Title: Zea mays ZEAMMB73_Zm00001d026501 (Glutamine synthetase) [B4FMX4]

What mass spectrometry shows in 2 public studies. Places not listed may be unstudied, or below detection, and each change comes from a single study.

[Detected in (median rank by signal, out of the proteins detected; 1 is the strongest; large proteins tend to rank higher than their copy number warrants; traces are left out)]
- leaf | rank 490 of 1600 (2 studies, 270 to 700)
- root | rank 520 of 1000 (1 study)

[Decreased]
- leaves of popcorn maize seedlings of the osmotic-tolerant inbred line 1824-2; PEG osmotic stress vs control in tolerant line: 2.8-fold (n=3)
- leaves of popcorn maize seedlings of the osmotic-sensitive inbred line 1877-3; PEG osmotic stress vs control in sensitive line: 6.7-fold (n=3)